## CHLRE_12g535350v5 Uncharacterized protein in Chlamydomonas reinhardtii

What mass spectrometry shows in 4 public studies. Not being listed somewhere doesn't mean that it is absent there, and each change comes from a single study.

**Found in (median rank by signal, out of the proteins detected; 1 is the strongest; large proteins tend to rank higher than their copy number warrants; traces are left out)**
  cultured cells | rank 3200 of 7100 (3 studies, 1700 to 3500)

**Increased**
  high light for 24 h vs normal light — Chlamydomonas reinhardtii cells grown photoautotrophically in TP medium (strains CC-124, CC-125 and CC-4375 IFT46::YFP) — 2.1× (n=12)

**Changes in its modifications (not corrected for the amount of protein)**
  S191 phosphorylation (CHLRE_12g535350v5): high light for 24 h vs normal light — Chlamydomonas reinhardtii cells grown photoautotrophically in TP medium (strains CC-124, CC-125 and CC-4375 IFT46::YFP) — 3.3× higher (n=12)